VASH1 – Tubulinyl-Tyr carboxypeptidase 1 in Homo sapiens [Q7L8A9]

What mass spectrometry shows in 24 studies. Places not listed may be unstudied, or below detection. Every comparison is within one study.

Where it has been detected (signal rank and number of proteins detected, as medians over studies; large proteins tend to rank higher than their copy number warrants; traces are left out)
- iPSC-derived dopaminergic neurons — rank 3900 of 8800 (1 study)
- cardiac endothelial cells — rank 4000 of 8400 (1 study)
- induced neurons — rank 4000 of 8000 (2 studies, 3700 to 4300)
- iPSC-derived endothelial cells — rank 3800 of 6700 (1 study)
- endothelial colony forming cells — rank 4400 of 8300 (1 study)
- iPSC-derived microglia — rank 4000 of 6700 (2 studies, 3600 to 4300)
- PSN1 cells — rank 4600 of 8900 (1 study)
- lentoid bodies — rank 4600 of 8700 (1 study)
- D283 Med cells — rank 5000 of 9600 (1 study)
- SK-N-BE(2) cells — rank 4500 of 7600 (1 study)
- telencephalic organoids — rank 4000 of 5900 (1 study)
- HUVEC — rank 4500 of 7300 (2 studies, 4200 to 4800)
- blood outgrowth endothelial cells — rank 4900 of 8300 (1 study)
- cortical organoids — rank 4200 of 6100 (1 study)
- MAST109 cells — rank 5100 of 8700 (1 study)
- brain endothelial cells — rank 5100 of 8500 (1 study)
- lung endothelial cells — rank 5200 of 8500 (1 study)
- KCNR cells — rank 5300 of 8700 (1 study)
- Mast97 cells — rank 5400 of 8700 (1 study)
- SH-SY5Y cells — rank 5500 of 8700 (1 study)
- hippocampal graft (Homo sapiens with Mus musculus) — rank 5300 of 7600 (1 study)
- aortic endothelial cells — rank 5700 of 8600 (1 study)
- kidney endothelial cells — rank 5800 of 8500 (1 study)
- Merkel cell carcinoma xenograft tumor (Homo sapiens with Mus musculus) — rank 6600 of 11000 (1 study)

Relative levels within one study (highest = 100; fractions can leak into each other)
- TMD5 cells 100, Kasumi-2 cells 97, COG-LL-355h cells 91, TALL-104 cells 76, down to ALL-PO cells 17

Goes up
- TGS1 knockdown vs control shRNA, in human acute myeloid leukaemia cells: 1.7x (n=3)
- cortical organoids (IDMA medium) vs undifferentiated iPSCs, in 10-week cortical organoids differentiated from human induced pluripotent stem cells vs human induced pluripotent stem cells (UCLiOO017-A-1 line): quantified only in IDMA organoid (n=3)
- Ngn2-induced neurons (18 days) vs hiPSCs, in human hiPSC-derived Ngn2-induced neurons vs human hiPSCs: 15x (n=2)
- day 2 vs day 0 of neuronal differentiation, in H9 human embryonic stem cells differentiating into induced neurons by NGN2 induction: 2.6x (n=2)
- day 4 vs day 0 of neuronal differentiation, in H9 human embryonic stem cells differentiating into induced neurons by NGN2 induction: 4.2x (n=2)
- day 6 vs day 0 of neuronal differentiation, in H9 human embryonic stem cells differentiating into induced neurons by NGN2 induction: 7.2x (n=2)
- day 8 vs day 0 of neuronal differentiation, in H9 human embryonic stem cells differentiating into induced neurons by NGN2 induction: 10x (n=2); this study has 2 more such comparisons
- day 3 of neuronal differentiation vs undifferentiated iPSCs, in human KOLF2.1J iPSCs differentiated into neurons in culture: quantified only in day 3 (n=5)
- day 7 of neuronal differentiation vs undifferentiated iPSCs, in human KOLF2.1J iPSCs differentiated into neurons in culture: quantified only in day 7 (n=5)
- day 10 of neuronal differentiation vs undifferentiated iPSCs, in human KOLF2.1J iPSCs differentiated into neurons in culture: quantified only in day 10 (n=5)
- day 14 of neuronal differentiation vs undifferentiated iPSCs, in human KOLF2.1J iPSCs differentiated into neurons in culture: quantified only in day 14 (n=5); this study has 2 more such comparisons
- differentiated vs undifferentiated, wild type, in human SH-SY5Y neuroblastoma cells: quantified only in Diff WT (n=3)

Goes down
- adrenocortical tumour vs normal adrenal tissue, in adrenal gland tissue from children: 1.5x (n=32)
- interferon gamma vs untreated, in cultured human brain endothelial cells: 1.7x (n=3)
- 1% O2 vs 20% O2 for 7 days, in primary human coronary artery endothelial cells cultured for 7 days: quantified only in 20% O2 (n=5)

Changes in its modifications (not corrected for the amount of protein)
- S313 phosphorylation (Q7L8A9): 4 days vs 0 min of differentiation, in human pluripotent stem cells differentiating into cerebral organoids: 1.7x higher (n=4)
- S313 phosphorylation (Q7L8A9): 8 days vs 0 min of differentiation, in human pluripotent stem cells differentiating into cerebral organoids: 2.3x higher (n=4)
- S331 phosphorylation (Q7L8A9): 4 days vs 0 min of differentiation, in human pluripotent stem cells differentiating into cerebral organoids: 2.2x higher (n=4)
- S331 phosphorylation (Q7L8A9): 8 days vs 0 min of differentiation, in human pluripotent stem cells differentiating into cerebral organoids: 3.4x higher (n=4)